# LOC100811514 (Aspartate aminotransferase), Glycine max [I1M9F7]

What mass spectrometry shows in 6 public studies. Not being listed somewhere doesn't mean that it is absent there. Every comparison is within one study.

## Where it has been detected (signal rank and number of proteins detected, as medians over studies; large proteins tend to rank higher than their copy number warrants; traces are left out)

miso (microbial community with Glycine max) — rank 330 of 1200 (1 study)
alternative protein food — rank 1400 of 4300 (1 study)
tofu — rank 830 of 1300 (1 study)
root — rank 1800 of 5500 (1 study)
seed — rank 2100 of 3500 (1 study)
radicle — rank 2100 of 3100 (1 study)
leaf — rank 3300 of 7200 (1 study)